Title: Uncharacterized protein (Tc00.1047053511727.50), Trypanosoma cruzi

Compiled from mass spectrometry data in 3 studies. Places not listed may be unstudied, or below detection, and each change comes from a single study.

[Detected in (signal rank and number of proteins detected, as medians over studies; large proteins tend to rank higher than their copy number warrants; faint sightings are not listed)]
- epimastigotes — no. 970 of 7500 (1 study)
- amastigotes — no. 800 of 4700 (1 study)
- trypomastigotes — no. 770 of 3400 (1 study)
- cultured cells — no. 1400 of 2600 (2 studies, 850 to 2000)
- cultured cells — no. 1300 of 1900 (1 study)

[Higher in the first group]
- cell-derived trypomastigotes vs epimastigotes [Trypanosoma cruzi Sylvio X10 cell culture-derived trypomastigotes from infected H9-C2 cardiomyocyte cultures vs Trypanosoma cruzi Sylvio X10 epimastigotes from axenic culture]: 2× (n=4)